Title: Arabidopsis thaliana AGT1 – Serine--glyoxylate aminotransferase [Q56YA5]

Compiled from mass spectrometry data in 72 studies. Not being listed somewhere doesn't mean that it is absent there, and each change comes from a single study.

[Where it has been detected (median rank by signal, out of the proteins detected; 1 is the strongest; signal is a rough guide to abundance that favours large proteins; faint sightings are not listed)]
- seedling (Arabidopsis thaliana with Actinacidiphila bryophytorum)	no. 59 of 2400 (1 study)
- rosette	no. 66 of 2500 (5 studies, 31 to 85)
- seedling (Arabidopsis thaliana with Actinacidiphila cocklensis)	no. 65 of 2400 (1 study)
- shoot	no. 110 of 4100 (6 studies, 59 to 400)
- leaf	no. 130 of 2100 (17 studies, middle half 83 to 250)
- leaf epidermis (Arabidopsis thaliana with Fusarium graminearum)	no. 180 of 3600 (1 study)
- leaf epidermis	no. 240 of 3700 (1 study)
- whole plant	no. 290 of 4600 (5 studies, 45 to 700)
- seedling	no. 280 of 3800 (18 studies, middle half 76 to 580)
- root	no. 740 of 4800 (5 studies, 320 to 3600)
- seed	no. 1700 of 7800 (1 study)
- dry seed	no. 1200 of 2800 (1 study)
- phyllosphere (Methylobacterium extorquens with Arabidopsis thaliana)	no. 1100 of 2200 (1 study)

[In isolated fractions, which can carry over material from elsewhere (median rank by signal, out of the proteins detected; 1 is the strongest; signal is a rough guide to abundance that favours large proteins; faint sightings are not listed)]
- leaf, ammonium sulfate fraction	no. 22 of 1300 (1 study)
- leaf, apoplastic fluid	no. 70 of 1300 (1 study)
- leaf, membranes	no. 120 of 2000 (2 studies, 69 to 180)
- cotyledon, soluble fraction	no. 140 of 1800 (1 study)
- leaf, cell wall	no. 200 of 2300 (1 study)
- rosette, apoplast	no. 130 of 820 (1 study)
- leaf, thylakoid membranes	no. 160 of 1100 (2 studies, 120 to 200)
- shoot, thylakoids	no. 270 of 2600 (1 study)
- leaf apoplast, apoplastic fluid	no. 210 of 1400 (2 studies, 150 to 260)
- leaf nuclei, nuclear extract	no. 300 of 1600 (1 study)
- leaf apoplast, apoplastic fluid (Arabidopsis thaliana with Albugo laibachii)	no. 340 of 2000 (1 study)
- leaf apoplast, apoplastic fluid (Arabidopsis thaliana with Albugo candida)	no. 450 of 2000 (1 study)
- cell suspension culture, soluble fraction	no. 1700 of 6000 (1 study)
- seed, monosomes	no. 1800 of 6300 (1 study)

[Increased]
- YFP-AFP2 overexpression vs dwa1 dwa2 double mutant, both in dwa1 dwa2 background — dry seeds of Arabidopsis thaliana — 7.4-fold (n=3)
- 12 h white light vs 0 h (etiolated) — whole seedlings of Arabidopsis thaliana Col-0 grown 3 days in the dark — 2.1-fold (n=3)
- 24 h white light vs 0 h (etiolated) — whole seedlings of Arabidopsis thaliana Col-0 grown 3 days in the dark — 6.3-fold (n=3)
- 48 h white light vs 0 h (etiolated) — whole seedlings of Arabidopsis thaliana Col-0 grown 3 days in the dark — 13-fold (n=3)
- 72 h white light vs 0 h (etiolated) — whole seedlings of Arabidopsis thaliana Col-0 grown 3 days in the dark — 17-fold (n=3)
- 96 h white light vs 0 h (etiolated) — whole seedlings of Arabidopsis thaliana Col-0 grown 3 days in the dark — 17-fold (n=3)
- light-grown vs dark-grown — Arabidopsis thaliana cell suspension cultures — 7.6-fold (n=4)
- carbon starvation vs control with carbon — Arabidopsis thaliana Col-0 plants — 2.6-fold (n=4)
- carbon starvation vs control with carbon, in atg5 knockout — Arabidopsis thaliana plants — 2.7-fold (n=4)
- carbon starvation vs control with carbon, in atg7 knockout — Arabidopsis thaliana plants — 2.6-fold (n=4)
- carbon starvation vs control with carbon, in atg8 nine-gene mutant — Arabidopsis thaliana plants — 2.7-fold (n=4)

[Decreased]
- iron deficiency vs control — rosette leaves of hydroponically grown Arabidopsis thaliana Col-0 plants — 1.8-fold (n=4)
- simultaneous copper and iron deficiency vs control — rosette leaves of hydroponically grown Arabidopsis thaliana Col-0 plants — 2.2-fold (n=4)
- amiNAA10 knockdown vs wild type — leaves of Arabidopsis thaliana — 2-fold (n=3)
- G. diazotrophicus PAL5 volatiles (21 days) vs no volatiles — roots of Arabidopsis thaliana seedlings — 2.7-fold (n=3)
- gun1-101 clpc1 double mutant (20 days) vs wild type (11 days) — seedlings of Arabidopsis thaliana Col-0 — 1.9-fold (n=3)
- bpg2 mutant with heterozygous uS10c deletion vs wild type — 3-day-old Arabidopsis thaliana seedlings — 3.1-fold (n=3)
- lincomycin vs untreated, in Col-0 — 6-day-old Arabidopsis thaliana Col-0 seedlings — 60-fold (n=3)
- lincomycin vs untreated, in gun1-102 mutant — 6-day-old Arabidopsis thaliana gun1-102 mutant seedlings — 66-fold (n=3)
- var1-1 mutant vs wild type, under cold stress at 12 °C — whole Arabidopsis thaliana plants — 1.8-fold (n=3)
- proUBQ10::sfGFP-MfnG (OMY-producing) vs wild type — shoots of 14-day-old Arabidopsis thaliana seedlings grown on MS Gelzan plates — 1.7-fold (n=3)
- nitrogen starvation vs control with nitrogen — Arabidopsis thaliana Col-0 plants — 5.6-fold (n=4)
- nitrogen starvation vs control with nitrogen, in atg5 knockout — Arabidopsis thaliana plants — 2.3-fold (n=4)
- nitrogen starvation vs control with nitrogen, in atg7 knockout — Arabidopsis thaliana plants — 1.7-fold (n=4)
- nitrogen starvation vs control with nitrogen, in atg8 nine-gene mutant — Arabidopsis thaliana plants — 1.6-fold (n=4)

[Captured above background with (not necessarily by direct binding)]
- inactive proAtLEGbeta-C211A pull-down vs lysate alone — His-tag pull-downs from leaf lysate of Arabidopsis thaliana VPE0 (legumain-free) mutant plants — 2-fold (n=3)
- MTF BirA mitochondrial pull-down vs wild-type control pull-down — streptavidin pull-downs of mitochondria from Arabidopsis thaliana root cell cultures — 3.9-fold (n=3)
- mRACE pull-down of MTF-labelled mitochondria vs wild-type negative control, root cultures — mRACE affinity purifications from Arabidopsis thaliana root cultures — 4.7-fold (n=3)
- RGA-TurboID pull-down vs GFP-TurboID control — streptavidin pull-downs from Arabidopsis thaliana seedlings expressing RGA-TurboID vs streptavidin pull-downs from Arabidopsis thaliana seedlings expressing GFP-TurboID — 2.3-fold (n=3)